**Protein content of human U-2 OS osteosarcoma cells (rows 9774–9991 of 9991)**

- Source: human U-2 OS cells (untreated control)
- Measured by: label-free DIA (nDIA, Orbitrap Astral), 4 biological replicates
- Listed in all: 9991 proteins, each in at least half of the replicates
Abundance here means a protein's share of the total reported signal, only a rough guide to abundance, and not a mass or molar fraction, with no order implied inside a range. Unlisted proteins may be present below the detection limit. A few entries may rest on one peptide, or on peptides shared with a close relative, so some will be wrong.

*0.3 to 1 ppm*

- ABHD14A
- ACKR3
- ACTA1
- AKAP7
- AMIGO1
- ANKRD1
- APOL1
- ARC
- ARHGAP25
- ARHGEF35
- ATG4D
- ATMIN
- BCL2
- BICRAL
- BRDT
- C5orf34
- CCDC142
- CCDC71
- CDKL5
- CDON
- CILP
- CLCN4
- CSRNP1
- CYP26B1
- CYP4F22
- DACT3
- DCD
- DDIT4
- DISC1
- DNAAF4
- DPP10
- DTX4
- E2F1
- ELOVL4
- FAAH2
- FBF1
- FOLH1
- FOXO1
- FRS3
- FRY
- FSIP1
- FXYD5
- GAS8
- GLB1L
- GUCY1B1
- HELQ
- HEXIM2
- HHAT
- HRNR
- HSD11B1L
- HSF2
- HTRA3
- IFFO1
- IL7
- INSIG2
- ITGAD
- JOSD2
- KANK3
- KIF21B
- KLF4
- LDHC
- LRRC23
- MAF
- MAGEL2
- MAMLD1
- MAST1
- MCPH1
- MSH5
- MT2A
- MTLN
- MXD3
- NEIL3
- NLK
- NLRP5
- NMES1
- NOD1
- NPDC1
- NRIP3
- OLFM1
- OTX1
- PALB2
- PARP3
- PDE1B
- PDZD2
- PEG10
- PGBD1
- PGLYRP2
- PHTF1
- PLCL1
- PLK2
- PODN
- PODXL2
- POLQ
- PPP1R3F
- PPRC1
- PRICKLE3
- PRR16
- PTCH1
- PXYLP1
- RAB9B
- RABL2B
- RBM20
- REV1
- REXO5
- RITA1
- RNF121
- RNF150
- RPL39L
- RYK
- SALL3
- SERPINB7
- SFI1
- SH2D5
- SHF
- SHOC1
- SIK1B
- SIVA1
- SLC39A9
- SLC6A11
- SLC6A17
- SLITRK3
- SMIM29
- SNRPG
- SNX22
- SPATA31H1
- SPINK5
- SPRING1
- SPTA1
- SRD5A2
- ST6GALNAC3
- STK16
- STK40
- SYNPO2L
- TBC1D32
- TBKBP1
- TBL1Y
- TBX15
- TIAM2
- TM4SF1
- TMEM101
- TMEM14B
- TMEM175
- TMTC4
- TOB2
- TRIM35
- TRIM39
- TRMO
- TULP4
- TVP23C
- USP27X
- USP45
- UST
- VEGFB
- VGLL3
- WDR90
- XAGE5
- ZBTB34
- ZBTB47
- ZDHHC14
- ZDHHC21
- ZFAT
- ZFP37
- ZFP92
- ZFTA
- ZFX
- ZMYM6
- ZNF114
- ZNF195
- ZNF213
- ZNF286A
- ZNF302
- ZNF420
- ZNF525
- ZNF564
- ZNF581
- ZNF584
- ZNF76
- ZNF808
- ZNG1B

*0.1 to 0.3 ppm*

- ACHE
- ANKDD1A
- ANKRD9
- BEGAIN
- BEND5
- C17orf100
- CDCA7
- COQ10A
- FAAP24
- FAM199X
- FGFRL1
- GOLGA7B
- KRT84
- L3MBTL1
- LMF1
- MDM2
- MYZAP
- PDE4C
- PKIA
- PPM1J
- PTPN4
- SCUBE3
- SLC10A7
- SNURF
- SSR2
- STX1A
- ZIM2
- ZNF174
- ZNF227
- ZNF417
- ZNF467
- ZNF836
- ZSCAN20

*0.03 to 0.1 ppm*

- INVS
- MNS1
- PLEKHG4B
- RNF166
- RXFP1
- ZDHHC12